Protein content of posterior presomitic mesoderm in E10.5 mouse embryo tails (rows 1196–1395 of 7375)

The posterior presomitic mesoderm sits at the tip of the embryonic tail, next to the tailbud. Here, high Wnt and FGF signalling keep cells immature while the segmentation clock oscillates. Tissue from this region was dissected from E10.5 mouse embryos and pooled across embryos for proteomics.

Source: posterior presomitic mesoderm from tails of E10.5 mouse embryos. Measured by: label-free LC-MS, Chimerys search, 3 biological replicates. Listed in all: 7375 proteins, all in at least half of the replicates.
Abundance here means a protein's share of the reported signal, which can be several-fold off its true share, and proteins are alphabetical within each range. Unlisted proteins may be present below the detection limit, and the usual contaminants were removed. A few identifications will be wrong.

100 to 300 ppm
Symbol	Protein name
Agps	Alkylglycerone-phosphate synthase
Agrn	Agrin
Aimp2	Aminoacyl tRNA synthase complex-interacting multifunctional protein 2
Akap8	A kinase (PRKA) anchor protein 8
Alad	Delta-aminolevulinic acid dehydratase
Ap3b1	AP-3 complex subunit beta-1
Aqr	RNA helicase aquarius
Arfip1	Arfaptin-1
Arid3a	AT-rich interactive domain-containing protein 3A
Arpc1b	Actin-related protein 2/3 complex subunit 1B
Atad3a	ATPase family AAA domain-containing protein 3A
Atp5me	ATP synthase F(0) complex subunit e, mitochondrial
Atp5pf	ATP synthase peripheral stalk subunit F6, mitochondrial
Atxn2	Ataxin-2
Bag1	BAG family molecular chaperone regulator 1
Basp1	Brain acid soluble protein 1
Ca2	Carbonic anhydrase 2
Cald1	Caldesmon 1
Capn2	Calpain-2 catalytic subunit
Cask	Peripheral plasma membrane protein CASK
Cd2ap	CD2-associated protein
Cdk2	Cyclin-dependent kinase 2
Chmp4b	Charged multivesicular body protein 4b
Chtop	Chromatin target of PRMT1 protein
Cluh	Clustered mitochondria protein homolog
Copg2	Coatomer subunit gamma-2
Cstf1	Cleavage stimulation factor subunit 1
Cul5	Cullin 5
Dazap1	DAZ associated protein 1, isoform CRA_b
Ddx18	RNA helicase
Dhx40	Probable ATP-dependent RNA helicase DHX40
Dnajc9	DnaJ homolog subfamily C member 9
Dpysl3	Dihydropyrimidinase-related protein 3
Drg2	Developmentally-regulated GTP-binding protein 2
Eif6	Eukaryotic translation initiation factor 6
Eml4	Echinoderm microtubule-associated protein-like 4
Eps15l1	Epidermal growth factor receptor substrate 15-like 1
Fam98b	Protein FAM98B
Fat1	FAT atypical cadherin 1
Ftsj3	pre-rRNA 2'-O-ribose RNA methyltransferase FTSJ3
Gatad2a	Transcriptional repressor p66 alpha
Gnas	Guanine nucleotide-binding protein G(s) subunit alpha isoforms XLas
Golgb1	Golgi autoantigen, golgin subfamily b, macrogolgin 1
Gpx1	Glutathione peroxidase 1
Grb2	Putative uncharacterized protein
Greb1	Protein GREB1
Grhpr	Glyoxylate reductase/hydroxypyruvate reductase
Grpel1	GrpE protein homolog
Gsta4	Glutathione S-transferase A4
H1f10	H1 histone family, member X
Hbb-b2	Hemoglobin subunit beta-2
Hsd17b12	Very-long-chain 3-oxoacyl-CoA reductase
Igf1r	Insulin-like growth factor 1 receptor
Ipo11	Importin-11
Kif4	Chromosome-associated kinesin KIF4
Kpna3	Importin subunit alpha-4
Larp7	La-related protein 7
Lsm4	LSM4 homolog, U6 small nuclear RNA associated (S. cerevisiae), isoform CRA_b
Magohb	Mago nashi protein
Map4k4	Mitogen-activated protein kinase kinase kinase kinase 4
Mcmbp	Mini-chromosome maintenance complex-binding protein
Mesd	LRP chaperone MESD
Metap1	Methionine aminopeptidase 1
Ndufs2	NADH dehydrogenase [ubiquinone] iron-sulfur protein 2, mitochondrial
Nherf1	Na(+)/H(+) exchange regulatory cofactor NHE-RF1
Nsf	Vesicle-fusing ATPase
Nup153	Nuclear pore complex protein Nup153
Nup188	Nucleoporin NUP188
Nup50	Nuclear pore complex protein Nup50
Nup85	Nuclear pore complex protein Nup85
Nvl	Nuclear valosin-containing protein-like
Palld	Palladin
Papola	Putative uncharacterized protein
Pask	PAS domain containing serine/threonine kinase
Pbrm1	Protein polybromo-1
Pcm1	Pericentriolar material 1
Pcnp	PEST proteolytic signal-containing nuclear protein
Pdcd11	Protein RRP5 homolog
Pepd	Peptidase D
Phf5a	PHD finger-like domain-containing protein 5A
Picalm	MKIAA4114 protein
Pin4	Peptidyl-prolyl cis-trans isomerase NIMA-interacting 4
Plcg1	1-phosphatidylinositol 4,5-bisphosphate phosphodiesterase gamma-1
Ppp6r3	SAPS domain family, member 3, isoform CRA_c
Ptpa	Serine/threonine-protein phosphatase 2A activator
Qdpr	Dihydropteridine reductase
Rab10	Putative uncharacterized protein
Rab15	Ras-related protein Rab-15
Raver1	Ribonucleoprotein PTB-binding 1
Rbm10	RNA-binding protein 10
Rpa2	Replication protein A2
Rpl14-ps1	Ribosomal protein L14
Rps27l	Small ribosomal subunit protein eS27-like
Rrs1	MKIAA0112 protein
Sec23ip	SEC23-interacting protein
Sec61a1	Protein transport protein Sec61 subunit alpha isoform 1
Sec61b	Protein transport protein Sec61 subunit beta
Sfxn1	Sideroflexin-1
Sin3a	Paired amphipathic helix protein Sin3a
Slc16a1	Monocarboxylate transporter 1
Srpk1	SRSF protein kinase 1
Tbcb	Tubulin-folding cofactor B
Tbl1x	F-box-like/WD repeat-containing protein TBL1X
Tecr	Very-long-chain enoyl-CoA reductase
Thoc1	THO complex subunit 1
Tmod3	Putative uncharacterized protein
Tsn	Translin
Txndc12	Thioredoxin domain-containing protein 12
Uba6	Ubiquitin-like modifier-activating enzyme 6
Ube2m	NEDD8-conjugating enzyme Ubc12
Ube2o	(E3-independent) E2 ubiquitin-conjugating enzyme UBE2O
Ubqln2	Ubiquilin-2
Ubr5	E3 ubiquitin-protein ligase UBR5
Wdr18	WD repeat-containing protein 18
Ybx3	Y-box-binding protein 3
Zfp326	Zinc finger protein 326
Zmym2	Zinc finger MYM-type protein 2
Zmynd8	Zinc finger, MYND-type-containing 8

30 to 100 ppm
Gene	Protein name
Add1	Adducin 1 (Alpha)
Ap3d1	AP-3 complex subunit delta-1
Apob	Apolipoprotein B-100
Arpc4	Actin-related protein 2/3 complex subunit 4
Bcap31	Putative uncharacterized protein
Brix1	Ribosome biogenesis protein BRX1 homolog
Cdc23	CDC23 (Cell division cycle 23, yeast, homolog), isoform CRA_c
Cfdp1	Craniofacial development protein 1
Chaf1b	Chromatin assembly factor 1 subunit B
Champ1	Chromosome alignment-maintaining phosphoprotein 1
Cit	Citron Rho-interacting kinase
Ckb	Creatine kinase B-type
Clip1	CAP-Gly domain-containing linker protein 1
Col18a1	Collagen alpha-1(XVIII) chain
Cox5b-ps	Cytochrome c oxidase subunit 5B, mitochondrial
Cpsf3	Putative uncharacterized protein
Cyb5a	Cytochrome b-5, isoform CRA_d
Ddi2	Protein DDI1 homolog 2
Dnajc13	DnaJ heat shock protein family (Hsp40) member C13
Dpf2	Zinc finger protein ubi-d4
Eif4g3	Eukaryotic translation initiation factor 4 gamma 3
Epm2aip1	EPM2A-interacting protein 1
Erlin2	Erlin-2
Faf1	FAS-associated factor 1
Fhl1	Four and a half LIM domains 1, isoform CRA_c
Flnc	Filamin-C
Gapvd1	GTPase-activating protein and VPS9 domain-containing protein 1
Gmfb	Glia maturation factor beta
Gsr	Glutathione reductase, mitochondrial
Gtf3c1	General transcription factor 3C polypeptide 1
Gtf3c4	Putative uncharacterized protein
Hnrnph3	Heterogeneous nuclear ribonucleoprotein H3
Idh3b	Isocitrate dehydrogenase
Ilk	Scaffold protein ILK
Ivd	Isovaleryl-CoA dehydrogenase, mitochondrial
Lama5	Laminin subunit alpha-5
Las1l	Ribosomal biogenesis protein LAS1L
Lhpp	Phospholysine phosphohistidine inorganic pyrophosphate phosphatase
Luc7l	Putative RNA-binding protein Luc7-like 1
Mat2b	Methionine adenosyltransferase 2 subunit beta
Mfap1b	Microfibrillar-associated protein 1B
Mogs	Putative uncharacterized protein
Ncoa5	Nuclear receptor coactivator 5
Ogfr	Opioid growth factor receptor
Pacsin2	Protein kinase C and casein kinase substrate in neurons 2, isoform CRA_a
Pgam5	Pgam5 protein
Ppp1r8	Nuclear inhibitor of protein phosphatase 1
Prpf4b	MKIAA0536 protein
Psmg1	Proteasome assembly chaperone 1
Ptpn23	Tyrosine-protein phosphatase non-receptor type 23
Pus7	Pseudouridylate synthase 7 homolog
Rad50	DNA repair protein RAD50
Rbm15	RNA-binding protein 15
Rbm22	Pre-mRNA-splicing factor RBM22
Rnf114	E3 ubiquitin-protein ligase RNF114
Rnf20	E3 ubiquitin-protein ligase BRE1A
Rnf40	E3 ubiquitin-protein ligase BRE1B
Rras2	Ras-related protein R-Ras2
Sall1	Sal-like 1 (Drosophila)
Sec23a	Protein transport protein Sec23A
Sec23b	Putative uncharacterized protein
Skic8	Superkiller complex protein 8
Snap23	Synaptosomal-associated protein
Snx12	Putative uncharacterized protein
Snx5	Sorting nexin
Spats2	Spermatogenesis-associated serine-rich protein 2
Srrm1	Serine/arginine repetitive matrix protein 1
Strbp	Spermatid perinuclear RNA-binding protein
Stub1	E3 ubiquitin-protein ligase CHIP
Tenm4	Teneurin-4
Tfam	Transcription factor A, mitochondrial
Tmsb10	Thymosin beta-10
Tnpo3	Transportin-3
Tyms	Thymidylate synthase
Ubqln4	Ubiquilin-4
Uchl5	Ubiquitin carboxyl-terminal hydrolase isozyme L5
Ugdh	UDP-glucose 6-dehydrogenase
Ugp2	UTP--glucose-1-phosphate uridylyltransferase
Vps4b	Putative uncharacterized protein
Yap1	Transcriptional coactivator YAP1
Zfr	Zinc finger RNA-binding protein
Zmym4	Zinc finger MYM-type protein 4